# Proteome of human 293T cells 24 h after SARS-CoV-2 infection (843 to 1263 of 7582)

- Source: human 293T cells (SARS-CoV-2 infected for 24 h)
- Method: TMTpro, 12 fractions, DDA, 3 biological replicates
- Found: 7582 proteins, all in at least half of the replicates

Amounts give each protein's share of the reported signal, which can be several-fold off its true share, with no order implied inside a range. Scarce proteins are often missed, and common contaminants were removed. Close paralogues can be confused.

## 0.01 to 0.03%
- 3-ketoacyl-CoA thiolase, mitochondrial (ACAA2) [P42765]
- Complex I assembly factor ACAD9, mitochondrial (ACAD9) [Q9H845]
- Short/branched chain specific acyl-CoA dehydrogenase, mitochondrial (ACADSB) [P45954]
- Very long-chain specific acyl-CoA dehydrogenase, mitochondrial (ACADVL) [P49748]
- Peroxisomal acyl-coenzyme A oxidase 1 (ACOX1) [Q15067]
- Actin-like protein 6A (ACTL6A) [O96019]
- Alpha-centractin (ACTR1A) [P61163]
- Alpha-adducin (ADD1) [P35611]
- Proteasomal ubiquitin receptor ADRM1 (ADRM1) [Q16186]
- Afadin (AFDN) [P55196]
- Acylglycerol kinase, mitochondrial (AGK) [Q53H12]
- Glycogen debranching enzyme (AGL) [P35573]
- Adenylate kinase 4, mitochondrial (AK4) [P27144]
- A-kinase anchor protein 12 (AKAP12) [Q02952]
- Aldehyde dehydrogenase 1A1 (ALDH1A1) [P00352]
- Methylmalonate-semialdehyde/malonate-semialdehyde dehydrogenase [acylating], mitochondrial (ALDH6A1) [Q02252]
- Anaphase-promoting complex subunit 7 (ANAPC7) [Q9UJX3]
- Annexin A7 (ANXA7) [P20073]
- AP-1 complex subunit beta-1 (AP1B1) [Q10567]
- AP-1 complex subunit gamma-1 (AP1G1) [O43747]
- AP-2 complex subunit alpha-1 (AP2A1) [O95782]
- AP-2 complex subunit alpha-2 (AP2A2) [O94973]
- AP-3 complex subunit beta-1 (AP3B1) [O00203]
- AP-3 complex subunit delta-1 (AP3D1) [O14617]
- AT-rich interactive domain-containing protein 1A (ARID1A) [O14497]
- Actin-related protein 2/3 complex subunit 1A (ARPC1A) [Q92747]
- Actin-related protein 2/3 complex subunit 3 (ARPC3) [O15145]
- Aspartyl/asparaginyl beta-hydroxylase (ASPH) [Q12797]
- ATPase family AAA domain-containing protein 3A (ATAD3A) [Q9NVI7]
- Endoplasmic reticulum transmembrane helix translocase (ATP13A1) [Q9HD20]
- Sodium/potassium-transporting ATPase subunit beta-1 (ATP1B1) [P05026]
- V-type proton ATPase subunit B, brain isoform (ATP6V1B2) [P21281]
- V-type proton ATPase subunit E 1 (ATP6V1E1) [P36543]
- Ataxin-10 (ATXN10) [Q9UBB4]
- BAG family molecular chaperone regulator 2 (BAG2) [O95816]
- Brain acid soluble protein 1 (BASP1) [P80723]
- Ribosome biogenesis protein BOP1 (BOP1) [Q14137]
- 3'(2'),5'-bisphosphate nucleotidase 1 (BPNT1) [O95861]
- Bromodomain-containing protein 2 (BRD2) [P25440]
- Bystin (BYSL) [Q13895]
- eIF5-mimic protein 1 (BZW2) [Q9Y6E2]
- Glutamine amidotransferase-like class 1 domain-containing protein 3B, mitochondrial (C21orf33) [A0A0B4J2D5]
- Calpain-1 catalytic subunit (CAPN1) [P07384]
- Catalase (CAT) [P04040]
- Cell division cycle and apoptosis regulator protein 1 (CCAR1) [Q8IX12]
- Coiled-coil domain-containing protein 86 (CCDC86) [Q9H6F5]
- CD2-associated protein (CD2AP) [Q9Y5K6]
- Parafibromin (CDC73) [Q6P1J9]
- Cyclin-dependent kinase 2 (CDK2) [P24941]
- Protein CDV3 homolog (CDV3) [Q9UKY7]
- Centromere protein V (CENPV) [Q7Z7K6]
- MICOS complex subunit MIC19 (CHCHD3) [Q9NX63]
- Creatine kinase U-type, mitochondrial (CKMT1A) [P12532]
- Clathrin interactor 1 (CLINT1) [Q14677]
- Mitochondrial disaggregase (CLPB) [Q9H078]
- Putative lipid scramblase CLPTM1 (CLPTM1) [O96005]
- ATP-dependent clpX-like chaperone, mitochondrial (CLPX) [O76031]
- Clathrin light chain A (CLTA) [P09496]
- CCHC-type zinc finger nucleic acid binding protein (CNBP) [P62633]
- 2',3'-cyclic-nucleotide 3'-phosphodiesterase (CNP) [P09543]
- COP9 signalosome complex subunit 3 (COPS3) [Q9UNS2]
- Cytochrome c oxidase subunit 5A, mitochondrial (COX5A) [P20674]
- Cytochrome c oxidase subunit 5B, mitochondrial (COX5B) [P10606]
- Oxygen-dependent coproporphyrinogen-III oxidase, mitochondrial (CPOX) [P36551]
- Crooked neck-like protein 1 (CRNKL1) [Q9BZJ0]
- Tyrosine-protein kinase CSK (CSK) [P41240]
- Casein kinase II subunit alpha' (CSNK2A2) [P19784]
- Cystatin-B (CSTB) [P04080]
- Catenin beta-1 (CTNNB1) [P35222]
- Catenin delta-1 (CTNND1) [O60716]
- RNA polymerase-associated protein CTR9 homolog (CTR9) [Q6PD62]
- Cullin-3 (CUL3) [Q13618]
- Cullin-4B (CUL4B) [Q13620]
- NADH-cytochrome b5 reductase 3 (CYB5R3) [P00387]
- Cytochrome c1, heme protein, mitochondrial (CYC1) [P08574]
- Cytochrome c (CYCS) [P99999]
- Lanosterol 14-alpha demethylase (CYP51A1) [Q16850]
- Acyl-CoA-binding protein (DBI) [P07108]
- D-dopachrome decarboxylase (DDT) [P30046]
- Probable ATP-dependent RNA helicase DDX10 (DDX10) [Q13206]
- Probable ATP-dependent RNA helicase DDX20 (DDX20) [Q9UHI6]
- Probable ATP-dependent RNA helicase DDX23 (DDX23) [Q9BUQ8]
- ATP-dependent RNA helicase DDX24 (DDX24) [Q9GZR7]
- Spliceosome RNA helicase DDX39B (DDX39B) [Q13838]
- ATP-dependent RNA helicase DDX42 (DDX42) [Q86XP3]
- Probable ATP-dependent RNA helicase DDX47 (DDX47) [Q9H0S4]
- Density-regulated protein (DENR) [O43583]
- Delta(24)-sterol reductase (DHCR24) [Q15392]
- Deoxynucleotidyltransferase terminal-interacting protein 2 (DNTTIP2) [Q5QJE6]
- Dolichol-phosphate mannosyltransferase subunit 1 (DPM1) [O60762]
- Dipeptidyl peptidase 3 (DPP3) [Q9NY33]
- Developmentally-regulated GTP-binding protein 1 (DRG1) [Q9Y295]
- Desmoglein-2 (DSG2) [Q14126]
- Destrin (DSTN) [P60981]
- Deoxyuridine 5'-triphosphate nucleotidohydrolase, mitochondrial (DUT) [P33316]
- Cytoplasmic dynein 1 light intermediate chain 1 (DYNC1LI1) [Q9Y6G9]
- Early endosome antigen 1 (EEA1) [Q15075]
- Eukaryotic translation initiation factor 2A (EIF2A) [Q9BY44]
- Interferon-induced, double-stranded RNA-activated protein kinase (EIF2AK2) [P19525]
- Eukaryotic translation initiation factor 3 subunit J (EIF3J) [O75822]
- Eukaryotic translation initiation factor 3 subunit K (EIF3K) [Q9UBQ5]
- Eukaryotic translation initiation factor 4E (EIF4E) [P06730]
- Elongin-C (ELOC) [Q15369]
- Elongator complex protein 1 (ELP1) [O95163]
- ER membrane protein complex subunit 1 (EMC1) [Q8N766]
- Protein enabled homolog (ENAH) [Q8N8S7]
- Alpha-endosulfine (ENSA) [O43768]
- Epoxide hydrolase 1 (EPHX1) [P07099]
- Epiplakin (EPPK1) [P58107]
- Erlin-2 (ERLIN2) [O94905]
- Endoplasmic reticulum resident protein 44 (ERP44) [Q9BS26]
- ESF1 homolog (ESF1) [Q9H501]
- Fatty acid-binding protein 5 (FABP5) [Q01469]
- FAS-associated factor 2 (FAF2) [Q96CS3]
- Protein FAM50A (FAM50A) [Q14320]
- Phenylalanine--tRNA ligase alpha subunit (FARSA) [Q9Y285]
- Squalene synthase (FDFT1) [P37268]
- Fermitin family homolog 2 (FERMT2) [Q96AC1]
- Peptidyl-prolyl cis-trans isomerase FKBP10 (FKBP10) [Q96AY3]
- Peptidyl-prolyl cis-trans isomerase FKBP5 (FKBP5) [Q13451]
- Protein flightless-1 homolog (FLII) [Q13045]
- Flotillin-2 (FLOT2) [Q14254]
- Fibronectin (FN1) [P02751]
- Fascin (FSCN1) [Q16658]
- RNA-binding protein FXR1 (FXR1) [P51114]
- Glucose-6-phosphate 1-dehydrogenase (G6PD) [P11413]
- H/ACA ribonucleoprotein complex subunit 1 (GAR1) [Q9NY12]
- Golgi-specific brefeldin A-resistance guanine nucleotide exchange factor 1 (GBF1) [Q92538]
- Gem-associated protein 4 (GEMIN4) [P57678]
- Glutamine--fructose-6-phosphate aminotransferase [isomerizing] 1 (GFPT1) [Q06210]
- GRB10-interacting GYF protein 2 (GIGYF2) [Q6Y7W6]
- Alpha-galactosidase A (GLA) [P06280]
- Golgi apparatus protein 1 (GLG1) [Q92896]
- Glutamate dehydrogenase 1, mitochondrial (GLUD1) [P00367]
- Glycerol-3-phosphate dehydrogenase, mitochondrial (GPD2) [P43304]
- Growth factor receptor-bound protein 2 (GRB2) [P62993]
- G-rich sequence factor 1 (GRSF1) [Q12849]
- Eukaryotic peptide chain release factor GTP-binding subunit ERF3A (GSPT1) [P15170]
- Glutathione S-transferase Mu 3 (GSTM3) [P21266]
- Histone H1.0 (H1-0) [P07305]
- Very-long-chain (3R)-3-hydroxyacyl-CoA dehydratase 3 (HACD3) [Q9P035]
- Histidine--tRNA ligase, cytoplasmic (HARS1) [P12081]
- HBS1-like protein (HBS1L) [Q9Y450]
- Holocytochrome c-type synthase (HCCS) [P53701]
- E3 ubiquitin-protein ligase HECTD1 (HECTD1) [Q9ULT8]
- Beta-hexosaminidase subunit beta (HEXB) [P07686]
- Signal peptide peptidase (HM13) [Q8TCT9]
- Heterogeneous nuclear ribonucleoprotein F (HNRNPF) [P52597]
- Heterogeneous nuclear ribonucleoprotein H2 (HNRNPH2) [P55795]
- Heterogeneous nuclear ribonucleoprotein U-like protein 1 (HNRNPUL1) [Q9BUJ2]
- Hypoxanthine-guanine phosphoribosyltransferase (HPRT1) [P00492]
- Very-long-chain 3-oxoacyl-CoA reductase (HSD17B12) [Q53GQ0]
- 17S U2 SnRNP complex component HTATSF1 (HTATSF1) [O43719]
- Isocitrate dehydrogenase [NAD] subunit beta, mitochondrial (IDH3B) [O43837]
- Isopentenyl-diphosphate Delta-isomerase 1 (IDI1) [Q13907]
- Insulin-like growth factor 2 mRNA-binding protein 2 (IGF2BP2) [Q9Y6M1]
- Cation-independent mannose-6-phosphate receptor (IGF2R) [P11717]
- Protein Red (IK) [Q13123]
- Importin-4 (IPO4) [Q8TEX9]
- Importin-9 (IPO9) [Q96P70]
- Jupiter microtubule associated homolog 2 (JPT2) [Q9H910]
- Lysine-specific histone demethylase 1A (KDM1A) [O60341]
- Kinesin-like protein KIF11 (KIF11) [P52732]
- KIF-binding protein (KIFBP) [Q96EK5]
- Protein KRI1 homolog (KRI1) [Q8N9T8]
- Leucine--tRNA ligase, mitochondrial (LARS2) [Q15031]
- LIM and SH3 domain protein 1 (LASP1) [Q14847]
- DNA ligase 3 (LIG3) [P49916]
- Leucine-rich repeat-containing protein 40 (LRRC40) [Q9H9A6]
- U6 snRNA-associated Sm-like protein LSm6 (LSM6) [P62312]
- Lanosterol synthase (LSS) [P48449]
- Putative RNA-binding protein Luc7-like 2 (LUC7L2) [Q9Y383]
- Luc7-like protein 3 (LUC7L3) [O95232]
- Microtubule-actin cross-linking factor 1, isoforms 1/2/3/4/5 (MACF1) [Q9UPN3]
- Core histone macro-H2A.2 (MACROH2A2) [Q9P0M6]
- Mitotic spindle assembly checkpoint protein MAD2A (MAD2L1) [Q13257]
- Mesencephalic astrocyte-derived neurotrophic factor (MANF) [P55145]
- MARCKS-related protein (MARCKSL1) [P49006]
- Methionine adenosyltransferase 2 subunit beta (MAT2B) [Q9NZL9]
- Mini-chromosome maintenance complex-binding protein (MCMBP) [Q9BTE3]
- Malignant T-cell-amplified sequence 1 (MCTS1) [Q9ULC4]
- Methionine aminopeptidase 2 (METAP2) [P50579]
- Microfibrillar-associated protein 1 (MFAP1) [P55081]
- Transport and Golgi organization protein 1 homolog (MIA3) [Q5JRA6]
- Macrophage migration inhibitory factor (MIF) [P14174]
- Protein MIX23 (MIX23) [Q4VC31]
- Malectin (MLEC) [Q14165]
- Methylmalonyl-CoA mutase, mitochondrial (MMUT) [P22033]
- U3 small nucleolar ribonucleoprotein protein MPP10 (MPHOSPH10) [O00566]
- Large ribosomal subunit protein uL1m (MRPL1) [Q9BYD6]
- Large ribosomal subunit protein uL11m (MRPL11) [Q9Y3B7]
- Large ribosomal subunit protein uL15m (MRPL15) [Q9P015]
- Large ribosomal subunit protein bL19m (MRPL19) [P49406]
- Large ribosomal subunit protein bL28m (MRPL28) [Q13084]
- Large ribosomal subunit protein mL39 (MRPL39) [Q9NYK5]
- Large ribosomal subunit protein mL44 (MRPL44) [Q9H9J2]
- Large ribosomal subunit protein mL45 (MRPL45) [Q9BRJ2]
- Large ribosomal subunit protein mL48 (MRPL48) [Q96GC5]
- Small ribosomal subunit protein mS23 (MRPS23) [Q9Y3D9]
- Small ribosomal subunit protein mS27 (MRPS27) [Q92552]
- Small ribosomal subunit protein uS7m (MRPS7) [Q9Y2R9]
- Small ribosomal subunit protein uS9m (MRPS9) [P82933]
- Mitochondrial carrier homolog 2 (MTCH2) [Q9Y6C9]
- Protein LYRIC (MTDH) [Q86UE4]
- Nascent polypeptide-associated complex subunit alpha, muscle-specific form (NACA) [E9PAV3]
- N-acetylneuraminate-9-phosphate synthase (NANS) [Q9NR45]
- Asparagine--tRNA ligase, cytoplasmic (NARS1) [O43776]
- Condensin complex subunit 2 (NCAPH) [Q15003]
- Nuclear cap-binding protein subunit 1 (NCBP1) [Q09161]
- Nuclear receptor coactivator 5 (NCOA5) [Q9HCD5]
- Cytochrome c oxidase subunit NDUFA4 (NDUFA4) [O00483]
- NADH dehydrogenase [ubiquinone] 1 alpha subcomplex subunit 9, mitochondrial (NDUFA9) [Q16795]
- NADH dehydrogenase [ubiquinone] 1 alpha subcomplex assembly factor 2 (NDUFAF2) [Q8N183]
- NADH dehydrogenase [ubiquinone] iron-sulfur protein 2, mitochondrial (NDUFS2) [O75306]
- NADH dehydrogenase [ubiquinone] iron-sulfur protein 3, mitochondrial (NDUFS3) [O75489]
- NADH dehydrogenase [ubiquinone] flavoprotein 1, mitochondrial (NDUFV1) [P49821]
- Nestin (NES) [P48681]
- Na(+)/H(+) exchange regulatory cofactor NHE-RF1 (NHERF1) [O14745]
- 60S ribosome subunit biogenesis protein NIP7 homolog (NIP7) [Q9Y221]
- Nipped-B-like protein (NIPBL) [Q6KC79]
- NF-kappa-B-repressing factor (NKRF) [O15226]
- Glycylpeptide N-tetradecanoyltransferase 1 (NMT1) [P30419]
- Nucleolar protein 10 (NOL10) [Q9BSC4]
- Nucleolar protein 11 (NOL11) [Q9H8H0]
- Nucleolar protein 6 (NOL6) [Q9H6R4]
- Nucleolar protein 14 (NOP14) [P78316]
- Nardilysin (NRDC) [O43847]
- Sterol-4-alpha-carboxylate 3-dehydrogenase, decarboxylating (NSDHL) [Q15738]
- Nuclear ubiquitous casein and cyclin-dependent kinase substrate 1 (NUCKS1) [Q9H1E3]
- Nuclear pore complex protein Nup107 (NUP107) [P57740]
- Nuclear pore complex protein Nup160 (NUP160) [Q12769]
- Nucleoporin NUP188 (NUP188) [Q5SRE5]
- Nuclear pore complex protein Nup50 (NUP50) [Q9UKX7]
- Nuclear pore glycoprotein p62 (NUP62) [P37198]
- 2-oxoglutarate dehydrogenase complex component E1 (OGDH) [Q02218]
- Dynamin-like GTPase OPA1, mitochondrial (OPA1) [O60313]
- Ubiquitin thioesterase OTUB1 (OTUB1) [Q96FW1]
- Prolyl 3-hydroxylase 1 (P3H1) [Q32P28]
- Polyadenylate-binding protein 2 (PABPN1) [Q86U42]
- Protein kinase C and casein kinase substrate in neurons protein 2 (PACSIN2) [Q9UNF0]
- Protein PALS2 (PALS2) [Q9NZW5]
- Protein polybromo-1 (PBRM1) [Q86U86]
- Poly(rC)-binding protein 2 (PCBP2) [Q15366]
- PEST proteolytic signal-containing nuclear protein (PCNP) [Q8WW12]
- Prenylcysteine oxidase 1 (PCYOX1) [Q9UHG3]
- Programmed cell death protein 5 (PDCD5) [O14737]
- PDZ and LIM domain protein 5 (PDLIM5) [Q96HC4]
- Phosphopentomutase (PGM2) [Q96G03]
- Membrane-associated progesterone receptor component 1 (PGRMC1) [O00264]
- PHD finger protein 3 (PHF3) [Q92576]
- PHD finger protein 6 (PHF6) [Q8IWS0]
- Phosphatidylinositol-binding clathrin assembly protein (PICALM) [Q13492]
- Phosphatidylinositol transfer protein beta isoform (PITPNB) [P48739]
- Perilipin-3 (PLIN3) [O60664]
- Pleiotropic regulator 1 (PLRG1) [O43660]
- Mitochondrial-processing peptidase subunit alpha (PMPCA) [Q10713]
- Mitochondrial-processing peptidase subunit beta (PMPCB) [O75439]
- Purine nucleoside phosphorylase (PNP) [P00491]
- Polymerase delta-interacting protein 2 (POLDIP2) [Q9Y2S7]
- Polymerase delta-interacting protein 3 (POLDIP3) [Q9BY77]
- Suppressor of SWI4 1 homolog (PPAN) [Q9NQ55]
- Amidophosphoribosyltransferase (PPAT) [Q06203]
- Serine/threonine-protein phosphatase 6 catalytic subunit (PPP6C) [O00743]
- Peroxiredoxin-5, mitochondrial (PRDX5) [P30044]
- Prolyl endopeptidase (PREP) [P48147]
- U4/U6 small nuclear ribonucleoprotein Prp3 (PRPF3) [O43395]
- U4/U6 small nuclear ribonucleoprotein Prp31 (PRPF31) [Q8WWY3]
- U4/U6 small nuclear ribonucleoprotein Prp4 (PRPF4) [O43172]
- Ribose-phosphate pyrophosphokinase 1 (PRPS1) [P60891]
- Proteasome subunit alpha type-5 (PSMA5) [P28066]
- Proteasome subunit beta type-2 (PSMB2) [P49721]
- Proteasome subunit beta type-3 (PSMB3) [P49720]
- Proteasome subunit beta type-4 (PSMB4) [P28070]
- Proteasome subunit beta type-7 (PSMB7) [Q99436]
- 26S proteasome non-ATPase regulatory subunit 10 (PSMD10) [O75832]
- 26S proteasome non-ATPase regulatory subunit 14 (PSMD14) [O00487]
- 26S proteasome non-ATPase regulatory subunit 8 (PSMD8) [P48556]
- Proteasome activator complex subunit 1 (PSME1) [Q06323]
- Tyrosine-protein phosphatase non-receptor type 1 (PTPN1) [P18031]
- Pumilio homolog 3 (PUM3) [Q15397]
- Pyrroline-5-carboxylate reductase 2 (PYCR2) [Q96C36]
- Glycogen phosphorylase, brain form (PYGB) [P11216]
- Ras-related protein Rab-14 (RAB14) [P61106]
- Ras-related protein Rab-1B (RAB1B) [Q9H0U4]
- Rab3 GTPase-activating protein non-catalytic subunit (RAB3GAP2) [Q9H2M9]
- Ras-related protein Rab-5C (RAB5C) [P51148]
- Ras-related C3 botulinum toxin substrate 1 (RAC1) [P63000]
- mRNA export factor RAE1 (RAE1) [P78406]
- Ras-related protein Ral-A (RALA) [P11233]
- Ras-related protein Rap-1b (RAP1B) [P61224]
- Histone-binding protein RBBP4 (RBBP4) [Q09028]
- RNA-binding protein 10 (RBM10) [P98175]
- RNA-binding protein 15 (RBM15) [Q96T37]
- Splicing factor 45 (RBM17) [Q96I25]
- Pre-mRNA-splicing factor RBM22 (RBM22) [Q9NW64]
- RNA-binding protein 26 (RBM26) [Q5T8P6]
- RNA-binding protein 3 (RBM3) [P98179]
- RNA-binding protein 39 (RBM39) [Q14498]
- RNA-binding protein 8A (RBM8A) [Q9Y5S9]
- RNA 3'-terminal phosphate cyclase-like protein (RCL1) [Q9Y2P8]
- Retinol dehydrogenase 11 (RDH11) [Q8TC12]
- RNA exonuclease 4 (REXO4) [Q9GZR2]
- Replication factor C subunit 1 (RFC1) [P35251]
- Replication factor C subunit 3 (RFC3) [P40938]
- Replication factor C subunit 5 (RFC5) [P40937]
- Transforming protein RhoA (RHOA) [P61586]
- E3 ubiquitin-protein ligase BRE1B (RNF40) [O75150]
- Ribonuclease inhibitor (RNH1) [P13489]
- Aminopeptidase B (RNPEP) [Q9H4A4]
- RNA-binding protein RO60 (RO60) [P10155]
- Replication protein A 32 kDa subunit (RPA2) [P15927]
- RNA polymerase II-associated protein 3 (RPAP3) [Q9H6T3]
- Large ribosomal subunit protein eL29 (RPL29) [P47914]
- Large ribosomal subunit protein eL42 (RPL36A) [P83881]
- Large ribosomal subunit protein eL38 (RPL38) [P63173]
- Small ribosomal subunit protein uS12 (RPS23) [P62266]
- Small ribosomal subunit protein eS26 (RPS26) [P62854]
- Ubiquitin-ribosomal protein eS31 fusion protein (RPS27A) [P62979]
- Reticulon-4 (RTN4) [Q9NQC3]
- RNA transcription, translation and transport factor protein (RTRAF) [Q9Y224]
- Protein S100-A13 (S100A13) [Q99584]
- Phosphatidylinositol-3-phosphatase SAC1 (SACM1L) [Q9NTJ5]
- Histone deacetylase complex subunit SAP18 (SAP18) [O00422]
- U4/U6.U5 tri-snRNP-associated protein 1 (SART1) [O43290]
- Spliceosome associated factor 3, U4/U6 recycling protein (SART3) [Q15020]
- Protein scribble homolog (SCRIB) [Q14160]
- Vesicle-trafficking protein SEC22b (SEC22B) [O75396]
- SEC23-interacting protein (SEC23IP) [Q9Y6Y8]
- Septin-2 (SEPTIN2) [Q15019]
- Septin-9 (SEPTIN9) [Q9UHD8]
- Splicing factor 1 (SF1) [Q15637]
- Splicing factor 3A subunit 2 (SF3A2) [Q15428]
- Paired amphipathic helix protein Sin3a (SIN3A) [Q96ST3]
- Tricarboxylate transport protein, mitochondrial (SLC25A1) [P53007]
- ADP/ATP translocase 1 (SLC25A4) [P12235]
- Schlafen family member 11 (SLFN11) [Q7Z7L1]
- SRA stem-loop-interacting RNA-binding protein, mitochondrial (SLIRP) [Q9GZT3]
- SAFB-like transcription modulator (SLTM) [Q9NWH9]
- Small acidic protein (SMAP) [O00193]
- SWI/SNF-related matrix-associated actin-dependent regulator of chromatin subfamily A member 4 (SMARCA4) [P51532]
- SWI/SNF complex subunit SMARCC1 (SMARCC1) [Q92922]
- SWI/SNF complex subunit SMARCC2 (SMARCC2) [Q8TAQ2]
- Structural maintenance of chromosomes flexible hinge domain-containing protein 1 (SMCHD1) [A6NHR9]
- U5 small nuclear ribonucleoprotein 40 kDa protein (SNRNP40) [Q96DI7]
- U1 small nuclear ribonucleoprotein A (SNRPA) [P09012]
- Small nuclear ribonucleoprotein-associated proteins B and B' (SNRPB) [P14678]
- Small nuclear ribonucleoprotein F (SNRPF) [P62306]
- NHP2-like protein 1 (SNU13) [P55769]
- SNW domain-containing protein 1 (SNW1) [Q13573]
- Sorting nexin-2 (SNX2) [O60749]
- Sorting nexin-5 (SNX5) [Q9Y5X3]
- Sorbitol dehydrogenase (SORD) [Q00796]
- C-Jun-amino-terminal kinase-interacting protein 4 (SPAG9) [O60271]
- Msx2-interacting protein (SPEN) [Q96T58]
- Serine palmitoyltransferase 1 (SPTLC1) [O15269]
- Signal recognition particle subunit SRP54 (SRP54) [P61011]
- Signal recognition particle 9 kDa protein (SRP9) [P49458]
- Signal recognition particle receptor subunit alpha (SRPRA) [P08240]
- Serine/arginine repetitive matrix protein 1 (SRRM1) [Q8IYB3]
- Serine/arginine-rich splicing factor 4 (SRSF4) [Q08170]
- Serine/arginine-rich splicing factor 5 (SRSF5) [Q13243]
- Translocon-associated protein subunit delta (SSR4) [P51571]
- Cohesin subunit SA-2 (STAG2) [Q8N3U4]
- Signal transducer and activator of transcription 1-alpha/beta (STAT1) [P42224]
- Stomatin-like protein 2, mitochondrial (STOML2) [Q9UJZ1]
- Dolichyl-diphosphooligosaccharide--protein glycosyltransferase subunit STT3A (STT3A) [P46977]
- Dolichyl-diphosphooligosaccharide--protein glycosyltransferase subunit STT3B (STT3B) [Q8TCJ2]
- Succinate--CoA ligase [ADP/GDP-forming] subunit alpha, mitochondrial (SUCLG1) [P53597]
- Succinate--CoA ligase [GDP-forming] subunit beta, mitochondrial (SUCLG2) [Q96I99]
- SURP and G-patch domain-containing protein 2 (SUGP2) [Q8IX01]
- Transcription elongation factor SPT5 (SUPT5H) [O00267]
- Synapse-associated protein 1 (SYAP1) [Q96A49]
- Symplekin (SYMPK) [Q92797]
- TATA-binding protein-associated factor 2N (TAF15) [Q92804]
- TAR DNA-binding protein 43 (TARDBP) [Q13148]
- Transducin beta-like protein 2 (TBL2) [Q9Y4P3]
- FAST kinase domain-containing protein 4 (TBRG4) [Q969Z0]
- Testis-expressed protein 10 (TEX10) [Q9NXF1]
- THO complex subunit 1 (THOC1) [Q96FV9]
- THUMP domain-containing protein 1 (THUMPD1) [Q9NXG2]
- Mitochondrial import inner membrane translocase subunit TIM44 (TIMM44) [O43615]
- Translation machinery-associated protein 7 (TMA7) [Q9Y2S6]
- Transmembrane emp24 domain-containing protein 10 (TMED10) [P49755]
- Transmembrane protein 214 (TMEM214) [Q6NUQ4]
- Transmembrane protein 33 (TMEM33) [P57088]
- Lamina-associated polypeptide 2, isoform alpha (TMPO) [P42166]
- Thioredoxin-related transmembrane protein 1 (TMX1) [Q9H3N1]
- Transportin-1 (TNPO1) [Q92973]
- Targeting protein for Xklp2 (TPX2) [Q9ULW0]
- E3 ubiquitin/ISG15 ligase TRIM25 (TRIM25) [Q14258]
- Elongation factor Ts, mitochondrial (TSFM) [P43897]
- Tubulin--tyrosine ligase-like protein 12 (TTLL12) [Q14166]
- Tubulin beta-4B chain (TUBB4B) [P68371]
- Alpha-taxilin (TXLNA) [P40222]
- Thioredoxin domain-containing protein 12 (TXNDC12) [O95881]
- Ubiquitin-like modifier-activating enzyme 6 (UBA6) [A0AVT1]
- SUMO-conjugating enzyme UBC9 (UBE2I) [P63279]
- (E3-independent) E2 ubiquitin-conjugating enzyme (UBE2O) [Q9C0C9]
- Ubiquitin-conjugating enzyme E2 variant 1 (UBE2V1) [Q13404]
- E3 ubiquitin-protein ligase UBR4 (UBR4) [Q5T4S7]
- UBX domain-containing protein 1 (UBXN1) [Q04323]
- E3 UFM1-protein ligase 1 (UFL1) [O94874]
- UDP-glucose 6-dehydrogenase (UGDH) [O60701]
- General vesicular transport factor p115 (USO1) [O60763]
- Ubiquitin carboxyl-terminal hydrolase 10 (USP10) [Q14694]
- U3 small nucleolar RNA-associated protein 14 homolog A (UTP14A) [Q9BVJ6]
- U3 small nucleolar RNA-associated protein 15 homolog (UTP15) [Q8TED0]
- U3 small nucleolar RNA-associated protein 6 homolog (UTP6) [Q9NYH9]
- Utrophin (UTRN) [P46939]
- Vacuolar protein sorting-associated protein 26A (VPS26A) [O75436]
- Tryptophan--tRNA ligase, cytoplasmic (WARS1) [P23381]
- WW domain-binding protein 11 (WBP11) [Q9Y2W2]
- WD repeat and HMG-box DNA-binding protein 1 (WDHD1) [O75717]
- WD repeat-containing protein 3 (WDR3) [Q9UNX4]
- pre-mRNA 3' end processing protein WDR33 (WDR33) [Q9C0J8]
- WD repeat-containing protein 75 (WDR75) [Q8IWA0]
- YLP motif-containing protein 1 (YLPM1) [P49750]
- 14-3-3 protein beta/alpha (YWHAB) [P31946]
- Zinc finger CCCH domain-containing protein 14 (ZC3H14) [Q6PJT7]
- Zinc finger CCCH-type antiviral protein 1 (ZC3HAV1) [Q7Z2W4]
- DBIRD complex subunit ZNF326 (ZNF326) [Q5BKZ1]